== Large ribosomal subunit protein bL12 (rplL) in Escherichia coli ==

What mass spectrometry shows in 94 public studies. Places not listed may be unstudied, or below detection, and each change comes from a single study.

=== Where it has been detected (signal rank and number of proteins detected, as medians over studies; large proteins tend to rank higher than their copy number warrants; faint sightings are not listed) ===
• cultured cells (Escherichia coli with Escherichia virus T7)	#4 of 2700 (1 study)
• biofilm	#22 of 2100 (2 studies, 7 to 38)
• adhered cells	#25 of 1000 (1 study)
• cultured cells (Escherichia coli with Escherichia phage hildybeyeler)	#42 of 2400 (1 study)
• cultured cells (Escherichia coli with Eggerthella lenta)	#33 of 1300 (1 study)
• cultured cells	#46 of 1600 (73 studies, middle half 18 to 94)
• cultured cells (Escherichia coli with Piromyces finnis)	#47 of 1600 (1 study)
• SNU-C5 cells (Homo sapiens with Escherichia coli)	#2400 of 9100 (1 study)

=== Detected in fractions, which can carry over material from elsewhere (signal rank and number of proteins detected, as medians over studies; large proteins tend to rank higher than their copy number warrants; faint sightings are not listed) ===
• cultured cells, ribosomes	#2 of 460 (2 studies, 1 to 3)
• cultured cells, Tris/Triton X-100-soluble fraction	#5 of 820 (1 study)
• cultured cells, protein aggregates	#16 of 2400 (1 study)
• cultured cells, Tris-soluble fraction	#11 of 830 (1 study)
• culture medium (Escherichia phage lambda with Escherichia coli)	#17 of 1500 (1 study)
• cultured cells, insoluble fraction	#22 of 1500 (4 studies, 3 to 40)
• cultured cells, soluble high molecular weight fraction	#27 of 1800 (1 study)
• cultured cells, 50S ribosomal particles	#19 of 860 (1 study)
• cultured cells, 50S ribosomal subunits	#17 of 560 (1 study)
• cultured cells, Tris/SDS-soluble fraction	#35 of 650 (1 study)
• cultured cells, cell surface	#37 of 700 (1 study)
• cultured cells, 40S particles	#52 of 1000 (1 study)
• cultured cells, membranes	#78 of 1600 (2 studies, 67 to 89)
• cultured cells, soluble fraction	#150 of 2100 (1 study)
• cultured cells, 30S ribosomal particles	#110 of 1000 (1 study)
• cultured cells, biomineralized gold nanoparticles	#67 of 230 (1 study)
• cultured cells, extracellular vesicles	#130 of 750 (1 study)
• cultured cells, inclusion bodies	#230 of 1100 (1 study)
• cultured cells, membrane vesicles, gradient fraction 7	#310 of 2000 (1 study)
• cultured cells, membrane vesicles, gradient fraction 8	#360 of 2000 (1 study)
• cultured cells, membrane vesicles, gradient fraction 5	#430 of 2000 (1 study)

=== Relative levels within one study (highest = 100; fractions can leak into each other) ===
• fractions of cultured cells: Tris/Triton X-100-soluble fraction 100, Tris-soluble fraction 24, Tris/SDS-soluble fraction 19

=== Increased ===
• pta mutant vs wild type — Escherichia coli cells — 3.5-fold (n=3)
• CP4-57 prophage deletion vs wild type, mid-log in LB — Escherichia coli BW25113 cultures — 1.6-fold (n=3)
• ssrA deletion vs wild type, both with pMW118 vector — Escherichia coli BW25113 cultures carrying the pMW118 vector — 2-fold (n=3)
• periplasmic hGH production (DsbA signal peptide) vs empty vector — Escherichia coli W3110 Δrha cells carrying a rhamnose-inducible expression vector, grown in LB — 2.4-fold (n=3)
• 45 min outgrowth vs stationary phase (0 min) — Escherichia coli K-12 cells growing in LB — 2.5-fold (n=2)
• 90 min outgrowth vs stationary phase (0 min) — Escherichia coli K-12 cells growing in LB — 6.5-fold (n=2)
• 0.25 mM glyphosate added at 4 h (acute) vs vehicle control — Escherichia coli K-12 MG1655 cultures in minimal medium — 1.8-fold (n=3)
• EPEC-0 infection (2 h) vs uninfected — human SNU-C5 colorectal cancer cells — 14-fold (n=2)
• EPEC-1 infection (2 h) vs uninfected — human SNU-C5 colorectal cancer cells — 73-fold (n=2)
• EPEC-2 infection (2 h) vs uninfected — human SNU-C5 colorectal cancer cells — 59-fold (n=2)
• EPEC-1 TirAA infection (2 h) vs uninfected — human SNU-C5 colorectal cancer cells — 87-fold (n=2)

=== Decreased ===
• 40S particles vs 50S particles, both in rneΔMTS strain — 40S particles from sucrose gradients of Escherichia coli K-12 cells vs 50S ribosomal particles from sucrose gradients of Escherichia coli K-12 cells — 4.2-fold (n=4)
• early stationary phase vs exponential phase — Escherichia coli K-12 DH5α cells grown in M9LB medium — 1.3-fold (n=3)
• RNase digestion vs no RNase — OOPS interphase (protein-RNA adducts) from UV-cross-linked Escherichia coli cells — 3.1-fold (n=4)
• lon E240K suppressor vs rnpA49 parent, both at 40 C — Escherichia coli K-12 MG1655 cultures — 1.4-fold (n=2)
• 5x rnpA49 amplification vs rnpA49 parent, both at 40 C — Escherichia coli K-12 MG1655 cultures — 1.6-fold (n=2)
• evolved clones after 18 rounds of adaptive evolution vs starting unevolved strain — engineered fermentation-deficient Escherichia coli CM15 strain expressing the rBOX fatty-alcohol pathway, grown on glucose in M9 medium — 1.6-fold (n=3)

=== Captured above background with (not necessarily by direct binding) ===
• DXPS-ABP 1 adduct pull-down vs biotin control — pull-downs from Escherichia coli MG1655 lysate with immobilized DXPS-ABP 1 adducts — 34-fold (n=3, technical repeats)

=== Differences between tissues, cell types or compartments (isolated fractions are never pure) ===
• Tris/Triton X-100-soluble fraction vs Tris-soluble fraction — Escherichia coli K-12 MG1655 cells grown in LB to early stationary phase — 6.6-fold higher (n=3)
• outer membrane vesicles vs parent whole bacteria — Escherichia coli cultured cells — 3-fold lower (n=3)